== Serine/threonine-protein kinase VPS15 (VPS15), Arabidopsis thaliana ==

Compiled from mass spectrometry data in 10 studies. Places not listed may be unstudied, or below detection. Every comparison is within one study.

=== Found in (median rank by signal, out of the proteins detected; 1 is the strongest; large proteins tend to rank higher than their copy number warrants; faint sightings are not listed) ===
- shoot; no. 1200 of 6000 (3 studies, 810 to 2000)
- root; no. 1800 of 7600 (3 studies, 800 to 2700)
- embryo; no. 990 of 1900 (1 study)
- seed; no. 4500 of 7800 (1 study)
- whole plant; no. 5100 of 8300 (2 studies, 3200 to 6900)

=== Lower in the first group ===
- nitrogen starvation vs control with nitrogen, in atg7 knockout, in Arabidopsis thaliana plants: 4.4-fold (n=4)

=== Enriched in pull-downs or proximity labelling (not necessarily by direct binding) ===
- TurboID-YFP-LTI6b pull-down vs untagged rhm1-1 background, in streptavidin pull-downs from biotin-treated rhm1-1 mutant seedlings expressing TurboID-YFP-LTI6b vs streptavidin pull-downs from biotin-treated rhm1-1 mutant seedlings without TurboID construct: 4-fold (n=3)
- ERC1-TurboID pull-down vs TurboID alone, in streptavidin pull-downs of biotinylated proteins from Arabidopsis thaliana seedlings expressing TurboID: 2.9-fold (n=3)